# Chromobox protein homolog 7 (Cbx7), Mus musculus

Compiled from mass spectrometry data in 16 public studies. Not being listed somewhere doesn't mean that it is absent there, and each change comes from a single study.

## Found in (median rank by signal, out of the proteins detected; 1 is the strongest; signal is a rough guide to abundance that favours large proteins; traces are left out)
astrocytes	no. 3300 of 6200 (1 study)
embryonic stem cells	no. 3300 of 6200 (4 studies, 2500 to 4200)
microglia	no. 3700 of 7000 (3 studies, 2200 to 4900)
glomeruli	no. 5200 of 9700 (1 study)
pluripotent stem cells	no. 4400 of 7000 (1 study)
kidney glomerulus	no. 5000 of 8800 (1 study)

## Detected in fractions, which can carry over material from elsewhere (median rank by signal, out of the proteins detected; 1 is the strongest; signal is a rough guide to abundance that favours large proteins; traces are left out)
embryonic stem cells, chromatin	no. 1200 of 6100 (2 studies, 860 to 1600)

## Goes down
whole aorta of Srf-floxed mice treated with tamoxifen; smooth muscle Srf knockout vs Cre-negative control: 2.3-fold (n=6)
CD19+ B cells sorted from lymph nodes of adult C57BL/6 mice; LPS and IL-4 (24 h) vs naive: 2.3-fold (n=3)
B cells purified from lymph nodes of adult C57BL/6 mice; anti-CD40 + IL-4 (40 h) vs naive: 5.5-fold (n=3)
B cells purified from lymph nodes of adult C57BL/6 mice; anti-IgM (40 h) vs naive: quantified only in naive (n=3)
B cells purified from lymph nodes of adult C57BL/6 mice; anti-IgM + anti-CD40 (40 h) vs naive: quantified only in naive (n=3)
B cells purified from lymph nodes of adult C57BL/6 mice; anti-IgM + anti-CD40 + IL-4 (40 h) vs naive: 7.7-fold (n=3)
B cells purified from lymph nodes of adult C57BL/6 mice; anti-IgM + IL-4 (40 h) vs naive: 10-fold (n=3)
sorted male germ cells from mouse testis; zygotene vs leptotene spermatocytes: quantified only in Leptotene (n=3)

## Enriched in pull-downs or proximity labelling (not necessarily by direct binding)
streptavidin pull-downs of nuclear lysates from mouse embryonic stem cells expressing BASU-tagged constructs; CBX7 reader-BASU pull-down vs nuclear BASU alone: quantified only in CBX7 reader (n=4)
streptavidin pull-downs of nuclear lysates from mouse embryonic stem cells expressing BASU-tagged constructs; CBX7-TAF3 dual reader-BASU pull-down vs nuclear BASU alone: quantified only in CBX7-TAF3 dual (n=4)
anti-FLAG pull-downs from nuclear extracts of mouse embryonic stem cells; Flag-SUZ12-L pull-down vs untagged Suz12 knockout: quantified only in SUZ12-L rescue (n=3)